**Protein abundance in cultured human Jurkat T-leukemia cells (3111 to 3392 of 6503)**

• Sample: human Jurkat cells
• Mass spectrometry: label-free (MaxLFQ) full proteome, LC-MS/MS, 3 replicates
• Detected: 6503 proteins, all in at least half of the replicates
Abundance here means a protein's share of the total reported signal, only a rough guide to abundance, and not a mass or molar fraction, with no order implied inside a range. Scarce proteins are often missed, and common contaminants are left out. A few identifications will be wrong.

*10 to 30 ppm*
• AARSD1, Alanyl-tRNA editing protein Aarsd1 [Q9BTE6]
• ABCB7, Iron-sulfur clusters transporter ABCB7, mitochondrial [O75027]
• ABRAXAS2, BRISC complex subunit Abraxas 2 [Q15018]
• ACTR10, Actin-related protein 10 [Q9NZ32]
• ACYP2, Acylphosphatase-2 [P14621]
• ADAMTS5, A disintegrin and metalloproteinase with thrombospondin motifs 5 [Q9UNA0]
• AHNAK, Neuroblast differentiation-associated protein AHNAK [Q09666]
• AKAP1, A-kinase anchor protein 1, mitochondrial [Q92667]
• AP3S1, AP-3 complex subunit sigma-1 [Q92572]
• ARFGEF2, Brefeldin A-inhibited guanine nucleotide-exchange protein 2 [Q9Y6D5]
• ARHGAP25, Rho GTPase-activating protein 25 [P42331]
• ARID1B, AT-rich interactive domain-containing protein 1B [Q8NFD5]
• ARL6IP5, PRA1 family protein 3 [O75915]
• ARL8A, ADP-ribosylation factor-like protein 8A [Q96BM9]
• ARMC10, Armadillo repeat-containing protein 10 [Q8N2F6]
• ARPC1A, Actin-related protein 2/3 complex subunit 1A [Q92747]
• ATP1A3, Sodium/potassium-transporting ATPase subunit alpha-3 [P13637]
• ATP6V0A2, V-type proton ATPase 116 kDa subunit a 2 [Q9Y487]
• ATPAF1, ATP synthase mitochondrial F1 complex assembly factor 1 [Q5TC12]
• ATRX, Transcriptional regulator ATRX [P46100]
• ATXN3, Ataxin-3 [P54252]
• BARGIN, Bargin [Q6ZT62]
• BCL2L13, Bcl-2-like protein 13 [Q9BXK5]
• BOLA1, BolA-like protein 1 [Q9Y3E2]
• BPNT2, Golgi-resident adenosine 3',5'-bisphosphate 3'-phosphatase [Q9NX62]
• BRAF, Serine/threonine-protein kinase B-raf [P15056]
• C18orf32, UPF0729 protein C18orf32 [Q8TCD1]
• CA8, Carbonic anhydrase-related protein [P35219]
• CALCOCO2, Calcium-binding and coiled-coil domain-containing protein 2 [Q13137]
• CBARP, Voltage-dependent calcium channel beta subunit-associated regulatory protein [Q8N350]
• CBL, E3 ubiquitin-protein ligase CBL [P22681]
• CBX8, Chromobox protein homolog 8 [Q9HC52]
• CC2D1A, Coiled-coil and C2 domain-containing protein 1A [Q6P1N0]
• CCDC134, Coiled-coil domain-containing protein 134 [Q9H6E4]
• CCDC43, Coiled-coil domain-containing protein 43 [Q96MW1]
• CCNK, Cyclin-K [O75909]
• CD82, CD82 antigen [P27701]
• CDC16, Cell division cycle protein 16 homolog [Q13042]
• CDCA7L, Cell division cycle-associated 7-like protein [Q96GN5]
• CDK13, Cyclin-dependent kinase 13 [Q14004]
• CDK2AP1/CDK2AP2, Cyclin-dependent kinase 2-associated protein 1 [O14519]
• CDS2, Phosphatidate cytidylyltransferase 2 [O95674]
• CENPE, Centromere-associated protein E [Q02224]
• CERS2, Ceramide synthase 2 [Q96G23]
• CHD3, Chromodomain-helicase-DNA-binding protein 3 [Q12873]
• CHEK1, Serine/threonine-protein kinase Chk1 [O14757]
• CKS2, Cyclin-dependent kinases regulatory subunit 2 [P33552]
• CLIC4, Chloride intracellular channel protein 4 [Q9Y696]
• COG6, Conserved oligomeric Golgi complex subunit 6 [Q9Y2V7]
• COMMD1, COMM domain-containing protein 1 [Q8N668]
• COMMD7, COMM domain-containing protein 7 [Q86VX2]
• COX7C, Cytochrome c oxidase subunit 7C, mitochondrial [P15954]
• CREB1, Cyclic AMP-responsive element-binding protein 1 [P16220]
• CTDSPL2, CTD small phosphatase-like protein 2 [Q05D32]
• CTSG, Cathepsin G [P08311]
• CUSTOS, Protein CUSTOS [Q96C57]
• DAP, Death-associated protein 1 [P51397]
• DCAF1, DDB1- and CUL4-associated factor 1 [Q9Y4B6]
• DCAF8, DDB1- and CUL4-associated factor 8 [Q5TAQ9]
• DDX59, Probable ATP-dependent RNA helicase DDX59 [Q5T1V6]
• DECR2, Peroxisomal 2,4-dienoyl-CoA reductase [(3E)-enoyl-CoA-producing] [Q9NUI1]
• DGKZ, Diacylglycerol kinase zeta [Q13574]
• DNAJC17, DnaJ homolog subfamily C member 17 [Q9NVM6]
• DOCK7, Dedicator of cytokinesis protein 7 [Q96N67]
• DOHH, Deoxyhypusine hydroxylase [Q9BU89]
• DOK2, Docking protein 2 [O60496]
• DUS3L, tRNA-dihydrouridine(47) synthase [NAD(P)(+)]-like [Q96G46]
• ECT2, Protein ECT2 [Q9H8V3]
• ELOA, Elongin-A [Q14241]
• EMSY, BRCA2-interacting transcriptional repressor EMSY [Q7Z589]
• ERBIN, Erbin [Q96RT1]
• ERGIC2, Endoplasmic reticulum-Golgi intermediate compartment protein 2 [Q96RQ1]
• ETNK1, Ethanolamine kinase 1 [Q9HBU6]
• EXOC6B, Exocyst complex component 6B [Q9Y2D4]
• EXOSC5, Exosome complex component RRP46 [Q9NQT4]
• FAHD1, Oxaloacetate tautomerase FAHD1, mitochondrial [Q6P587]
• FAM107B, Protein FAM107B [Q9H098]
• FAM3C, Protein FAM3C [Q92520]
• FGFR1OP2, FGFR1 oncogene partner 2 [Q9NVK5]
• FOXJ3, Forkhead box protein J3 [Q9UPW0]
• FOXK2, Forkhead box protein K2 [Q01167]
• FTH1, Ferritin heavy chain [P02794]
• FXN, Frataxin, mitochondrial [Q16595]
• FXR2, RNA-binding protein FXR2 [P51116]
• GABPB1, GA-binding protein subunit beta-1 [Q06547]
• GATD1, Glutamine amidotransferase-like class 1 domain-containing protein 1 [Q8NB37]
• GBP1, Guanylate-binding protein 1 [P32455]
• GCDH, Glutaryl-CoA dehydrogenase, mitochondrial [Q92947]
• GDPGP1, GDP-D-glucose phosphorylase 1 [Q6ZNW5]
• GIMAP1, GTPase IMAP family member 1 [Q8WWP7]
• GOLPH3, Golgi phosphoprotein 3 [Q9H4A6]
• GOPC, Golgi-associated PDZ and coiled-coil motif-containing protein [Q9HD26]
• GPN1, GPN-loop GTPase 1 [Q9HCN4]
• GRK6, G protein-coupled receptor kinase 6 [P43250]
• GTF2B, Transcription initiation factor IIB [Q00403]
• GTF3C2, General transcription factor 3C polypeptide 2 [Q8WUA4]
• GTPBP1, GTP-binding protein 1 [O00178]
• HACD2, Very-long-chain (3R)-3-hydroxyacyl-CoA dehydratase 2 [Q6Y1H2]
• HARS2, Histidine--tRNA ligase, mitochondrial [P49590]
• HAUS3, HAUS augmin-like complex subunit 3 [Q68CZ6]
• HDHD2, Haloacid dehalogenase-like hydrolase domain-containing protein 2 [Q9H0R4]
• HMCES, Abasic site processing protein HMCES [Q96FZ2]
• HMGCL, Hydroxymethylglutaryl-CoA lyase, mitochondrial [P35914]
• HOOK3, Protein Hook homolog 3 [Q86VS8]
• INF2, Inverted formin-2 [Q27J81]
• INPP4A, Inositol polyphosphate-4-phosphatase type I A [Q96PE3]
• INTS10, Integrator complex subunit 10 [Q9NVR2]
• ISCA2, Iron-sulfur cluster assembly 2 homolog, mitochondrial [Q86U28]
• ITCH, E3 ubiquitin-protein ligase Itchy homolog [Q96J02]
• ITSN2, Intersectin-2 [Q9NZM3]
• KANK2, KN motif and ankyrin repeat domain-containing protein 2 [Q63ZY3]
• KATNB1, Katanin p80 WD40 repeat-containing subunit B1 [Q9BVA0]
• KHDC4, KH homology domain-containing protein 4 [Q7Z7F0]
• KIF22, Kinesin-like protein KIF22 [Q14807]
• LDLR, Low-density lipoprotein receptor [P01130]
• LEMD3, Inner nuclear membrane protein Man1 [Q9Y2U8]
• LPCAT1, Lysophosphatidylcholine acyltransferase 1 [Q8NF37]
• LSM1, U6 snRNA-associated Sm-like protein LSm1 [O15116]
• MAFG, Transcription factor MafG [O15525]
• MAN2A1, Alpha-mannosidase 2 [Q16706]
• MAP2K4, Dual specificity mitogen-activated protein kinase kinase 4 [P45985]
• MAP4K1, Mitogen-activated protein kinase kinase kinase kinase 1 [Q92918]
• MAVS, Mitochondrial antiviral-signaling protein [Q7Z434]
• MCAT, Malonyl-CoA-acyl carrier protein transacylase, mitochondrial [Q8IVS2]
• MCRIP1, Mapk-regulated corepressor-interacting protein 1 [C9JLW8]
• MCU, Calcium uniporter protein, mitochondrial [Q8NE86]
• MCUR1, Mitochondrial calcium uniporter regulator 1 [Q96AQ8]
• MED20, Mediator of RNA polymerase II transcription subunit 20 [Q9H944]
• MED22, Mediator of RNA polymerase II transcription subunit 22 [Q15528]
• METTL26, Methyltransferase-like 26 [Q96S19]
• METTL2B, tRNA N(3)-cytidine methyltransferase METTL2B [Q6P1Q9]
• MIER1, Mesoderm induction early response protein 1 [Q8N108]
• MOCS2, Molybdopterin synthase catalytic subunit [O96007]
• MORF4L2, Mortality factor 4-like protein 2 [Q15014]
• MPG, DNA-3-methyladenine glycosylase [P29372]
• MPHOSPH6, M-phase phosphoprotein 6 [Q99547]
• MPST, 3-mercaptopyruvate sulfurtransferase [P25325]
• MRE11, Double-strand break repair protein MRE11 [P49959]
• MRPL13, Large ribosomal subunit protein uL13m [Q9BYD1]
• MRPL18, Large ribosomal subunit protein uL18m [Q9H0U6]
• MRPL21, Large ribosomal subunit protein bL21m [Q7Z2W9]
• MRPL24, Large ribosomal subunit protein uL24m [Q96A35]
• MRPL30, Large ribosomal subunit protein uL30m [Q8TCC3]
• MRPL38, Large ribosomal subunit protein mL38 [Q96DV4]
• MRPL50, Large ribosomal subunit protein mL50 [Q8N5N7]
• MRPL55, Large ribosomal subunit protein mL55 [Q7Z7F7]
• MRPS11, Small ribosomal subunit protein uS11m [P82912]
• MRPS16, Small ribosomal subunit protein bS16m [Q9Y3D3]
• MRPS17, Small ribosomal subunit protein uS17m [Q9Y2R5]
• MRPS18B, Small ribosomal subunit protein mS40 [Q9Y676]
• MRRF, Ribosome-recycling factor, mitochondrial [Q96E11]
• MTMR6, Phosphatidylinositol-3,5-bisphosphate 3-phosphatase MTMR6 [Q9Y217]
• MVK, Mevalonate kinase [Q03426]
• MYD88, Myeloid differentiation primary response protein MyD88 [Q99836]
• MYO5A, Unconventional myosin-Va [Q9Y4I1]
• MYO9B, Unconventional myosin-IXb [Q13459]
• NAA30, N-alpha-acetyltransferase 30 [Q147X3]
• NAA35, N-alpha-acetyltransferase 35, NatC auxiliary subunit [Q5VZE5]
• NDUFB9, NADH dehydrogenase [ubiquinone] 1 beta subcomplex subunit 9 [Q9Y6M9]
• NGLY1, Peptide-N(4)-(N-acetyl-beta-glucosaminyl)asparagine amidase [Q96IV0]
• NMD3, 60S ribosomal export protein NMD3 [Q96D46]
• NSMAF, Protein FAN [Q92636]
• NSMCE1, Non-structural maintenance of chromosomes element 1 homolog [Q8WV22]
• NT5C, 5'(3')-deoxyribonucleotidase, cytosolic type [Q8TCD5]
• NUDT3, Diphosphoinositol polyphosphate phosphohydrolase 1 [O95989]
• NUDT4/NUDT4B, Diphosphoinositol polyphosphate phosphohydrolase 2 [Q9NZJ9]
• OBI1, ORC ubiquitin ligase 1 [Q5W0B1]
• OGT, UDP-N-acetylglucosamine--peptide N-acetylglucosaminyltransferase 110 kDa subunit [O15294]
• ORC5, Origin recognition complex subunit 5 [O43913]
• OTULIN, Ubiquitin thioesterase otulin [Q96BN8]
• PALM2AKAP2, PALM2-AKAP2 fusion protein [Q9Y2D5]
• PARG, Poly(ADP-ribose) glycohydrolase [Q86W56]
• PAXBP1, PAX3- and PAX7-binding protein 1 [Q9Y5B6]
• PAXX, Protein PAXX [Q9BUH6]
• PBXIP1, Pre-B-cell leukemia transcription factor-interacting protein 1 [Q96AQ6]
• PC, Pyruvate carboxylase, mitochondrial [P11498]
• PCNT, Pericentrin [O95613]
• PDK3, [Pyruvate dehydrogenase (acetyl-transferring)] kinase isozyme 3, mitochondrial [Q15120]
• PDPK1/PDPK2P, 3-phosphoinositide-dependent protein kinase 1 [O15530]
• PEX14, Peroxisomal membrane protein PEX14 [O75381]
• PHF14, PHD finger protein 14 [O94880]
• PHF3, PHD finger protein 3 [Q92576]
• PHKB, Phosphorylase b kinase regulatory subunit beta [Q93100]
• PI4K2A, Phosphatidylinositol 4-kinase type 2-alpha [Q9BTU6]
• PIH1D1, PIH1 domain-containing protein 1 [Q9NWS0]
• PLCG2, 1-phosphatidylinositol 4,5-bisphosphate phosphodiesterase gamma-2 [P16885]
• PLEKHA2, Pleckstrin homology domain-containing family A member 2 [Q9HB19]
• PLGRKT, Plasminogen receptor (KT) [Q9HBL7]
• PMS2, Mismatch repair endonuclease PMS2 [P54278]
• PNKP, Bifunctional polynucleotide phosphatase/kinase [Q96T60]
• POLA1, DNA polymerase alpha catalytic subunit [P09884]
• POLE, DNA polymerase epsilon catalytic subunit A [Q07864]
• POLG, DNA polymerase subunit gamma-1 [P54098]
• POLR3E, DNA-directed RNA polymerase III subunit RPC5 [Q9NVU0]
• PPP2R5E, Serine/threonine-protein phosphatase 2A 56 kDa regulatory subunit epsilon isoform [Q16537]
• PSD4, PH and SEC7 domain-containing protein 4 [Q8NDX1]
• PSME4, Proteasome activator complex subunit 4 [Q14997]
• PTPRCAP, Protein tyrosine phosphatase receptor type C-associated protein [Q14761]
• PUDP, Pseudouridine-5'-phosphatase [Q08623]
• PUM2, Pumilio homolog 2 [Q8TB72]
• PYCR3, Pyrroline-5-carboxylate reductase 3 [Q53H96]
• PYM1, Partner of Y14 and mago [Q9BRP8]
• QSOX2, Sulfhydryl oxidase 2 [Q6ZRP7]
• QTRT1, Queuine tRNA-ribosyltransferase catalytic subunit 1 [Q9BXR0]
• RAB43, Ras-related protein Rab-43 [Q86YS6]
• RAB4B, Ras-related protein Rab-4B [P61018]
• RABGAP1L, Rab GTPase-activating protein 1-like [Q5R372]
• RABGGTB, Geranylgeranyl transferase type-2 subunit beta [P53611]
• RABL6, Rab-like protein 6 [Q3YEC7]
• RANBP9, Ran-binding protein 9 [Q96S59]
• RBM7, RNA-binding protein 7 [Q9Y580]
• RBMX2, RNA-binding motif protein, X-linked 2 [Q9Y388]
• RER1, Protein RER1 [O15258]
• RIMOC1, RAB7A-interacting MON1-CCZ1 complex subunit 1 [A6NDU8]
• RIOX1, Ribosomal oxygenase 1 [Q9H6W3]
• RMI1, RecQ-mediated genome instability protein 1 [Q9H9A7]
• RNF113A, E3 ubiquitin-protein ligase RNF113A [O15541]
• RNF7, RING-box protein 2 [Q9UBF6]
• ROMO1, Reactive oxygen species modulator 1 [P60602]
• RPTOR, Regulatory-associated protein of mTOR [Q8N122]
• RRP15, RRP15-like protein [Q9Y3B9]
• RSRC1, Serine/Arginine-related protein 53 [Q96IZ7]
• RUSF1, RUS family member 1 [Q96GQ5]
• SAP130, Histone deacetylase complex subunit SAP130 [Q9H0E3]
• SAR1B, Small COPII coat GTPase SAR1B [Q9Y6B6]
• SCFD2, Sec1 family domain-containing protein 2 [Q8WU76]
• SCYL1, N-terminal kinase-like protein [Q96KG9]
• SERPINH1, Serpin H1 [P50454]
• SFSWAP, Splicing factor, suppressor of white-apricot homolog [Q12872]
• SHCBP1, SHC SH2 domain-binding protein 1 [Q8NEM2]
• SIKE1, Suppressor of IKBKE 1 [Q9BRV8]
• SKIC3, Superkiller complex protein 3 [Q6PGP7]
• SLAIN1, SLAIN motif-containing protein 1 [Q8ND83]
• SLC25A25, Mitochondrial adenyl nucleotide antiporter SLC25A25 [Q6KCM7]
• SLC35E1, Solute carrier family 35 member E1 [Q96K37]
• SLU7, Pre-mRNA-splicing factor SLU7 [O95391]
• SMARCAL1, SWI/SNF-related matrix-associated actin-dependent regulator of chromatin subfamily A-like protein 1 [Q9NZC9]
• SMARCD1, SWI/SNF-related matrix-associated actin-dependent regulator of chromatin subfamily D member 1 [Q96GM5]
• SMYD5, Protein-lysine N-trimethyltransferase SMYD5 [Q6GMV2]
• SNF8, Vacuolar-sorting protein SNF8 [Q96H20]
• SNX17, Sorting nexin-17 [Q15036]
• SNX27, Sorting nexin-27 [Q96L92]
• SP3, Transcription factor Sp3 [Q02447]
• SS18, Protein SSXT [Q15532]
• STEEP1, STING ER exit protein [Q9H5V9]
• SYF2, Pre-mRNA-splicing factor SYF2 [O95926]
• SYNE1, Nesprin-1 [Q8NF91]
• TAB1, TGF-beta-activated kinase 1 and MAP3K7-binding protein 1 [Q15750]
• TACC1, Transforming acidic coiled-coil-containing protein 1 [O75410]
• TAF6, Transcription initiation factor TFIID subunit 6 [P49848]
• TARBP2, RISC-loading complex subunit TARBP2 [Q15633]
• TBC1D31, TBC1 domain family member 31 [Q96DN5]
• TBC1D9B, TBC1 domain family member 9B [Q66K14]
• TCF3, Transcription factor E2-alpha [P15923]
• TDP2, Tyrosyl-DNA phosphodiesterase 2 [O95551]
• TEX264, Testis-expressed protein 264 [Q9Y6I9]
• TIGAR, Fructose-2,6-bisphosphatase TIGAR [Q9NQ88]
• TIMM10B, Mitochondrial import inner membrane translocase subunit Tim10 B [Q9Y5J6]
• TIMM23/TIMM23B, Mitochondrial import inner membrane translocase subunit Tim23 [O14925]
• TMED5, Transmembrane emp24 domain-containing protein 5 [Q9Y3A6]
• TMEM263, Transmembrane protein 263 [Q8WUH6]
• TMSB15B/TMSB15A, Thymosin beta-15B [P0CG35]
• TNRC6B, Trinucleotide repeat-containing gene 6B protein [Q9UPQ9]
• TOMM6, Mitochondrial import receptor subunit TOM6 homolog [Q96B49]
• TOX, Thymocyte selection-associated high mobility group box protein TOX [O94900]
• TPMT, Thiopurine S-methyltransferase [P51580]
• TRAPPC6A, Trafficking protein particle complex subunit 6A [O75865]
• TRIM65, E3 ubiquitin-protein ligase TRIM65 [Q6PJ69]
• TTC19, Tetratricopeptide repeat protein 19, mitochondrial [Q6DKK2]
• TWF1, Twinfilin-1 [Q12792]
• UBAC2, Ubiquitin-associated domain-containing protein 2 [Q8NBM4]
• USP19, Ubiquitin carboxyl-terminal hydrolase 19 [O94966]
• UTP23, rRNA-processing protein UTP23 homolog [Q9BRU9]
• VPS50, Syndetin [Q96JG6]
• VPS51, Vacuolar protein sorting-associated protein 51 homolog [Q9UID3]
• VPS52, Vacuolar protein sorting-associated protein 52 homolog [Q8N1B4]
• WDR41, WD repeat-containing protein 41 [Q9HAD4]
• XYLB, Xylulose kinase [O75191]
• YEATS4, YEATS domain-containing protein 4 [O95619]
• ZNF148, Zinc finger protein 148 [Q9UQR1]
• ZNF706, Zinc finger protein 706 [Q9Y5V0]
• ZWINT, Outer kinetochore KNL1 complex subunit ZWINT [O95229]